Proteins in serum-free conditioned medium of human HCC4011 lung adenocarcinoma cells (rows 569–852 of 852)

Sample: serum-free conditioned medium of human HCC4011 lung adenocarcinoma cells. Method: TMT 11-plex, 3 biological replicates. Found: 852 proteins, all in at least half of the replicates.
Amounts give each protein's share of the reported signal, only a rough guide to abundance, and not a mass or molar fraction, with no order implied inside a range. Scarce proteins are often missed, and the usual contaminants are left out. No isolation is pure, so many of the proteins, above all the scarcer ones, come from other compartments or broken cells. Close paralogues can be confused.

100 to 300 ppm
symbol	protein name	annotated in
ABHD14B	Putative protein-lysine deacylase ABHD14B	cytoplasm and nucleus
ACAT2	Acetyl-CoA acetyltransferase, cytosolic	cytoplasm and cytosol
ACP1	Low molecular weight phosphotyrosine protein phosphatase	cytoplasm
ACTA1	Actin, alpha skeletal muscle	cytoplasm and cytoskeleton
ACTR1A	Alpha-centractin	cytoplasm and cytoskeleton
AKR1A1	Aldo-keto reductase family 1 member A1	cytoplasm and cytosol
ALDH7A1	Alpha-aminoadipic semialdehyde dehydrogenase	cytoplasm and cytosol
AP1B1	AP-1 complex subunit beta-1	Golgi and cytoplasmic vesicle
AP2A1	AP-2 complex subunit alpha-1	cell membrane and membrane
API5	Apoptosis inhibitor 5	nucleus and cytoplasm
AREG	Amphiregulin	membrane
ARHGDIA	Rho GDP-dissociation inhibitor 1	cytoplasm
ARPC1A	Actin-related protein 2/3 complex subunit 1A	cytoplasm and cytoskeleton
ARPC3	Actin-related protein 2/3 complex subunit 3	cytoplasm and cytoskeleton
ASL	Argininosuccinate lyase	
ASS1	Argininosuccinate synthase	cytoplasm and cytosol
B3GNT7	UDP-GlcNAc:betaGal beta-1,3-N-acetylglucosaminyltransferase 7	Golgi
B4GAT1	Beta-1,4-glucuronyltransferase 1	Golgi
BANF1	Barrier-to-autointegration factor	nucleus and chromosome
BLVRB	Flavin reductase (NADPH)	cytoplasm
BOLA2	BolA-like protein 2	cytoplasm and nucleus
BPNT1	3'(2'),5'-bisphosphate nucleotidase 1	
BTD	Biotinidase	secreted and extracellular space
CA11	Carbonic anhydrase-related protein 11	secreted
CANT1	Soluble calcium-activated nucleotidase 1	endoplasmic reticulum and Golgi
CAPN1	Calpain-1 catalytic subunit	cytoplasm and cell membrane
CAPZB	F-actin-capping protein subunit beta	cytoplasm and cytoskeleton
CAST	Calpastatin	
CBR1	Carbonyl reductase [NADPH] 1	cytoplasm
CCL2	C-C motif chemokine 2	secreted
CCT2	T-complex protein 1 subunit beta	cytoplasm
CD59	CD59 glycoprotein	cell membrane and secreted
CD81	CD81 antigen	cell membrane and basolateral cell membrane
CDC37	Hsp90 co-chaperone Cdc37	cytoplasm
CDH13	Cadherin-13	cell membrane and cytoplasm
CEACAM6	Cell adhesion molecule CEACAM6	cell membrane and apical cell membrane
CHRDL1	Chordin-like protein 1	secreted
CLTA	Clathrin light chain A	cytoplasmic vesicle membrane and membrane
CMBL	Carboxymethylenebutenolidase homolog	cytoplasm and cytosol
CMPK1	UMP-CMP kinase	nucleus and cytoplasm
CNBP	CCHC-type zinc finger nucleic acid binding protein	nucleus and cytoplasm
CNN2	Calponin-2	
COPB2	Coatomer subunit beta'	cytoplasm and cytosol
COPS2	COP9 signalosome complex subunit 2	cytoplasm and nucleus
CPVL	Probable serine carboxypeptidase CPVL	
CRIM1	Cysteine-rich motor neuron 1 protein	secreted and cell membrane
CRIP2	Cysteine-rich protein 2	
CRYZ	Quinone oxidoreductase	cytoplasm
CSE1L	Exportin-2	cytoplasm and nucleus
CTNNA1	Catenin alpha-1	cytoplasm and cytoskeleton
CTNNB1	Catenin beta-1	cytoplasm and nucleus
CTSS	Cathepsin S	lysosome and secreted
CYRIB	CYFIP-related Rac1 interactor B	membrane and mitochondrion
DBNL	Drebrin-like protein	cytoplasm and cytoskeleton
DDR1	Epithelial discoidin domain-containing receptor 1	cell membrane and secreted
DMBT1	Scavenger receptor cysteine-rich domain-containing protein DMBT1	secreted
DNAJC8	DnaJ homolog subfamily C member 8	nucleus
DPP3	Dipeptidyl peptidase 3	cytoplasm and cytosol
DYNLL2	Dynein light chain 2, cytoplasmic	cytoplasm and cytoskeleton
ECM1	Extracellular matrix protein 1	secreted and extracellular space
EEF1D	Elongation factor 1-delta	nucleus
EFNB1	Ephrin-B1	cell membrane and membrane raft
EIF2A	Eukaryotic translation initiation factor 2A	
EIF2S3	Eukaryotic translation initiation factor 2 subunit 3	cytoplasm and cytosol
EIF3D	Eukaryotic translation initiation factor 3 subunit D	cytoplasm
EIF3I	Eukaryotic translation initiation factor 3 subunit I	cytoplasm
EIF4G1	Eukaryotic translation initiation factor 4 gamma 1	cytoplasm and nucleus
ELAVL1	ELAV-like protein 1	cytoplasm and nucleus
ELOB	Elongin-B	nucleus
EPDR1	Mammalian ependymin-related protein 1	lysosome and secreted
EPHB2	Ephrin type-B receptor 2	cell membrane and cell projection
ERH	Enhancer of rudimentary homolog	nucleus
ESD	S-formylglutathione hydrolase	cytoplasm and cytoplasmic vesicle
FBLN5	Fibulin-5	secreted and extracellular space
FBP1	Fructose-1,6-bisphosphatase 1	
FCGBP	IgGFc-binding protein	secreted
FHL1	Four and a half LIM domains protein 1	cytoplasm and nucleus
FKBP1A	Peptidyl-prolyl cis-trans isomerase FKBP1A	cytoplasm and cytosol
FLRT2	Leucine-rich repeat transmembrane protein FLRT2	cell membrane and endoplasmic reticulum
FSTL3	Follistatin-related protein 3	secreted and nucleus
FUBP1	Far upstream element-binding protein 1	nucleus
G3BP2	Ras GTPase-activating protein-binding protein 2	cytoplasm and stress granule
GALM	Galactose mutarotase	cytoplasm
GALNS	N-acetylgalactosamine-6-sulfatase	lysosome
GALNT3	Polypeptide N-acetylgalactosaminyltransferase 3	Golgi
GARS1	Glycine--tRNA ligase	cytoplasm and cell projection
GBA1	Lysosomal acid glucosylceramidase	lysosome
GCLC	Glutamate--cysteine ligase catalytic subunit	
GLA	Alpha-galactosidase A	lysosome
GLB1	Beta-galactosidase	lysosome and cytoplasm
GLRX3	Glutaredoxin-3	cytoplasm and cytosol
GNPDA1	Glucosamine-6-phosphate deaminase 1	cytoplasm
GNS	N-acetylglucosamine-6-sulfatase	lysosome
GPX3	Glutathione peroxidase 3	secreted
GSPT1	Eukaryotic peptide chain release factor GTP-binding subunit ERF3A	
GSR	Glutathione reductase, mitochondrial	mitochondrion and cytoplasm
GYG1	Glycogenin-1	cytoplasm and nucleus
H1-4	Histone H1.4	nucleus and chromosome
H1-5	Histone H1.5	nucleus and chromosome
H2BC18	Histone H2B type 2-F	nucleus and chromosome
HMGN1	Non-histone chromosomal protein HMG-14	nucleus and cytoplasm
HNRNPL	Heterogeneous nuclear ribonucleoprotein L	nucleus and nucleoplasm
ICAM1	Intercellular adhesion molecule 1	membrane
IGFBP4	Insulin-like growth factor-binding protein 4	secreted
IL1RAP	Interleukin-1 receptor accessory protein	cell membrane and secreted
IL6ST	Interleukin-6 receptor subunit beta	cell membrane and secreted
INHBA	Inhibin beta A chain	secreted
ITGA6	Integrin alpha-6	cell membrane
ITGB4	Integrin beta-4	cell membrane and cell junction
ITM2B	Integral membrane protein 2B	Golgi and cell membrane
JPT1	Jupiter microtubule associated homolog 1	nucleus and cytoplasm
JUP	Junction plakoglobin	cell junction and adherens junction
KARS1	Lysine--tRNA ligase	cytoplasm and cytosol
KIAA0319L	Dyslexia-associated protein KIAA0319-like protein	cytoplasmic granule membrane and Golgi
KTN1	Kinectin	endoplasmic reticulum
LAMA4	Laminin subunit alpha-4	secreted and extracellular space
LAMB2	Laminin subunit beta-2	secreted and extracellular space
MACROH2A1	Core histone macro-H2A.1	nucleus and chromosome
MAN1A1	Mannosyl-oligosaccharide 1,2-alpha-mannosidase IA	Golgi
MAPK1	Mitogen-activated protein kinase 1	cytoplasm and cytoskeleton
MMP1	Interstitial collagenase	secreted and extracellular space
MT1X	Metallothionein-1X	
MTPN	Myotrophin	cytoplasm and nucleus
MYDGF	Myeloid-derived growth factor	secreted and endoplasmic reticulum
NACA	Nascent polypeptide-associated complex subunit alpha, muscle-specific form	cytoplasm and nucleus
NAXE	NAD(P)H-hydrate epimerase	mitochondrion and secreted
NDNF	Protein NDNF	secreted
NEU1	Sialidase-1	lysosome and cell membrane
NID1	Nidogen-1	secreted and extracellular space
NOLC1	Nucleolar and coiled-body phosphoprotein 1	nucleus and nucleolus
NOMO2	BOS complex subunit NOMO2	endoplasmic reticulum
NPNT	Nephronectin	secreted and extracellular space
NQO1	NAD(P)H dehydrogenase [quinone] 1	cytoplasm and cytosol
NRCAM	Neuronal cell adhesion molecule	cell membrane and cell projection
NSFL1C	NSFL1 cofactor p47	nucleus and Golgi
NUCB2	Nucleobindin-2	Golgi and membrane
NUDT21	Cleavage and polyadenylation specificity factor subunit 5	nucleus and cytoplasm
OLFML2A	Olfactomedin-like protein 2A	secreted
PACSIN2	Protein kinase C and casein kinase substrate in neurons protein 2	cytoplasm and cytoskeleton
PAFAH1B1	Platelet-activating factor acetylhydrolase IB subunit beta	cytoplasm and cytoskeleton
PAICS	Bifunctional phosphoribosylaminoimidazole carboxylase/phosphoribosylaminoimidazole succinocarboxamide synthetase	
PCDH7	Protocadherin-7	cell membrane
PCSK1N	ProSAAS	secreted and Golgi
PDCD5	Programmed cell death protein 5	
PDLIM7	PDZ and LIM domain protein 7	cytoplasm and cytoskeleton
PEPD	Xaa-Pro dipeptidase	
PFDN6	Prefoldin subunit 6	
PFKP	ATP-dependent 6-phosphofructokinase, platelet type	cytoplasm
PGRMC1	Membrane-associated progesterone receptor component 1	microsome membrane and smooth endoplasmic reticulum membrane
PLPBP	Pyridoxal phosphate homeostasis protein	
PLXNB2	Plexin-B2	cell membrane
PPA1	Inorganic pyrophosphatase	cytoplasm
PPP1CA	Serine/threonine-protein phosphatase PP1-alpha catalytic subunit	cytoplasm and nucleus
PPP1R14B	Protein phosphatase 1 regulatory subunit 14B	cytoplasm
PPT1	Palmitoyl-protein thioesterase 1	lysosome and secreted
PRCP	Lysosomal Pro-X carboxypeptidase	lysosome
PRMT1	Protein arginine N-methyltransferase 1	nucleus and nucleoplasm
PROCR	Endothelial protein C receptor	membrane
PRSS8	Prostasin	cell membrane and secreted
PSMA1	Proteasome subunit alpha type-1	cytoplasm and nucleus
PSMA2	Proteasome subunit alpha type-2	cytoplasm and nucleus
PSMA4	Proteasome subunit alpha type-4	cytoplasm and nucleus
PSMA5	Proteasome subunit alpha type-5	cytoplasm and nucleus
PSMA7	Proteasome subunit alpha type-7	cytoplasm and nucleus
PSMB1	Proteasome subunit beta type-1	cytoplasm and nucleus
PSMB3	Proteasome subunit beta type-3	cytoplasm and nucleus
PSMB6	Proteasome subunit beta type-6	cytoplasm and nucleus
PSMB8	Proteasome subunit beta type-8	cytoplasm and nucleus
PSMD12	26S proteasome non-ATPase regulatory subunit 12	
PSPH	Phosphoserine phosphatase	cytoplasm and cytosol
PTGFRN	Prostaglandin F2 receptor negative regulator	endoplasmic reticulum and Golgi
PTPRZ1	Receptor-type tyrosine-protein phosphatase zeta	cell membrane and secreted
PYCARD	Apoptosis-associated speck-like protein containing a CARD	cytoplasm and inflammasome
PYGB	Glycogen phosphorylase, brain form	
RAB11B	Ras-related protein Rab-11B	recycling endosome membrane and cytoplasmic vesicle
RAB7A	Ras-related protein Rab-7a	cytoplasmic vesicle and phagosome membrane
RAC1	Ras-related C3 botulinum toxin substrate 1	cell membrane and melanosome
RANBP1	Ran-specific GTPase-activating protein	
RARRES2	Retinoic acid receptor responder protein 2	secreted
RBM8A	RNA-binding protein 8A	nucleus and cytoplasm
RCC2	Protein RCC2	nucleus and nucleolus
REXO2	Oligoribonuclease, mitochondrial	mitochondrion and cytoplasm
RNASE4	Ribonuclease 4	secreted
RPE	Ribulose-phosphate 3-epimerase	
RPL30	Large ribosomal subunit protein eL30	cytoplasm
RPS21	Small ribosomal subunit protein eS21	cytoplasm and cytosol
RPS27AP5	40S ribosomal protein S27a	
RPS28	Small ribosomal subunit protein eS28	cytoplasm and cytosol
RTRAF	RNA transcription, translation and transport factor protein	nucleus and cytoplasm
S100A16	Protein S100-A16	nucleus and nucleolus
S100A2	Protein S100-A2	
S100P	Protein S100-P	nucleus and cytoplasm
SAFB	Scaffold attachment factor B1	nucleus
SCG5	Neuroendocrine protein 7B2	secreted
SCPEP1	Retinoid-inducible serine carboxypeptidase	secreted
SCUBE3	Signal peptide, CUB and EGF-like domain-containing protein 3	secreted and cell surface
SDC1	Syndecan-1	membrane and secreted
SEC23A	Protein transport protein Sec23A	cytoplasmic vesicle and copii-coated vesicle membrane
SEPTIN7	Septin-7	cytoplasm and chromosome
SERPINA3	Alpha-1-antichymotrypsin	secreted
SERPINB6	Serpin B6	cytoplasm
SH3BGRL	Adapter SH3BGRL	cytoplasm and cytosol
SIRPA	Tyrosine-protein phosphatase non-receptor type substrate 1	membrane
SLC39A10	Zinc transporter ZIP10	cell membrane and apical cell membrane
SLPI	Antileukoproteinase	secreted
SND1	Staphylococcal nuclease domain-containing protein 1	cytoplasm and nucleus
SNRPD2	Small nuclear ribonucleoprotein Sm D2	cytoplasm and cytosol
SORT1	Sortilin	Golgi and endosome membrane
STC1	Stanniocalcin-1	secreted
STRAP	Serine-threonine kinase receptor-associated protein	cytoplasm and nucleus
SUPT16H	FACT complex subunit SPT16	nucleus and chromosome
TBCB	Tubulin-folding cofactor B	cytoplasm and cytoskeleton
TLN1	Talin-1	cell projection and ruffle membrane
TMEM132A	Transmembrane protein 132A	Golgi and endoplasmic reticulum
TMOD3	Tropomodulin-3	cytoplasm and cytoskeleton
TMPO	Lamina-associated polypeptide 2, isoform alpha	nucleus and chromosome
TNPO1	Transportin-1	cytoplasm and nucleus
TOR1B	Torsin-1B	endoplasmic reticulum and nucleus
TPD52	Tumor protein D52	
TPD52L2	Tumor protein D54	
TPM3	Tropomyosin alpha-3 chain	cytoplasm and cytoskeleton
TRIM28	Transcription intermediary factor 1-beta	nucleus
UBE2D3	Ubiquitin-conjugating enzyme E2 D3	cell membrane and endosome membrane
UBE2K	Ubiquitin-conjugating enzyme E2 K	cytoplasm
VAPB	Vesicle-associated membrane protein-associated protein B/C	endoplasmic reticulum
VLDLR	Very low-density lipoprotein receptor	cell membrane and membrane
VPS35	Vacuolar protein sorting-associated protein 35	cytoplasm and membrane
VWA1	von Willebrand factor A domain-containing protein 1	secreted and extracellular space
WARS1	Tryptophan--tRNA ligase, cytoplasmic	cytoplasm
XRCC6	X-ray repair cross-complementing protein 6	nucleus and chromosome
XYLT2	Xylosyltransferase 2	Golgi and secreted
YBX1	Y-box-binding protein 1	cytoplasm and nucleus

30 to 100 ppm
gene	description	annotated in
ADSS2	Adenylosuccinate synthetase isozyme 2	cytoplasm and mitochondrion
AIMP1	Aminoacyl tRNA synthase complex-interacting multifunctional protein 1	nucleus and cytoplasm
ANG	Angiogenin	secreted and nucleus
AP1G1	AP-1 complex subunit gamma-1	Golgi and cytoplasmic vesicle
ARPC1B	Actin-related protein 2/3 complex subunit 1B	cytoplasm and cytoskeleton
ASNS	Asparagine synthetase [glutamine-hydrolyzing]	
BASP1	Brain acid soluble protein 1	cell membrane and cell projection
BCAP31	B-cell receptor-associated protein 31	endoplasmic reticulum
BCLAF1	Bcl-2-associated transcription factor 1	cytoplasm and nucleus
CD14	Monocyte differentiation antigen CD14	cell membrane and secreted
CDC42	Cell division control protein 42 homolog	cell membrane and cytoplasm
CHID1	Chitinase domain-containing protein 1	secreted and lysosome
CPB2	Carboxypeptidase B2	secreted
DKK3	Dickkopf-related protein 3	secreted
DPYSL2	Dihydropyrimidinase-related protein 2	cytoplasm and cytosol
EIF1AX	Eukaryotic translation initiation factor 1A, X-chromosomal	cytoplasm
ENSA	Alpha-endosulfine	cytoplasm
JAG1	Protein jagged-1	membrane and cell membrane
JPT2	Jupiter microtubule associated homolog 2	cytoplasm and nucleus
KLK5	Kallikrein-5	secreted
LMNB2	Lamin-B2	nucleus
MAGOH	Protein mago nashi homolog	nucleus and cytoplasm
MAMDC2	MAM domain-containing protein 2	secreted and extracellular space
MARCKS	Myristoylated alanine-rich C-kinase substrate	cell membrane and cytoplasm
MAT2B	Methionine adenosyltransferase 2 subunit beta	
MIX23	Protein MIX23	
MMP13	Collagenase 3	secreted and extracellular space
NEDD8	Ubiquitin-like protein NEDD8	nucleus
OLFM1	Noelin	secreted and synapse
PDXK	Pyridoxal kinase	cytoplasm and cytosol
PI3	Elafin	secreted
PRNP	Major prion protein	cell membrane and Golgi
PTPRS	Receptor-type tyrosine-protein phosphatase S	cell membrane and cell projection
RPS18	Small ribosomal subunit protein uS13	cytoplasm
SAA1	Serum amyloid A-1 protein	secreted
SGCE	Epsilon-sarcoglycan	cell membrane and sarcolemma
SNRPA	U1 small nuclear ribonucleoprotein A	nucleus
SPINT2	Kunitz-type protease inhibitor 2	cell membrane and cytoplasm
SPP1	Osteopontin	secreted
SSB	Lupus La protein	nucleus
SSRP1	FACT complex subunit SSRP1	nucleus and nucleolus
SUMO3	Small ubiquitin-related modifier 3	cytoplasm and nucleus
TKFC	Triokinase/FMN cyclase	
TPM1	Tropomyosin alpha-1 chain	cytoplasm and cytoskeleton
TUBA4A	Tubulin alpha-4A chain	cytoplasm and cytoskeleton
VPS26A	Vacuolar protein sorting-associated protein 26A	cytoplasm and endosome membrane
VWA2	von Willebrand factor A domain-containing protein 2	secreted
ZYX	Zyxin	cytoplasm and cytoskeleton

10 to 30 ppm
gene name	description	annotated in
EPHB4	Ephrin type-B receptor 4	cell membrane
SEPTIN11	Septin-11	cytoplasm and cytoskeleton
SERPINF1	Pigment epithelium-derived factor	secreted and melanosome
SORL1	Sortilin-related receptor	Golgi and endosome membrane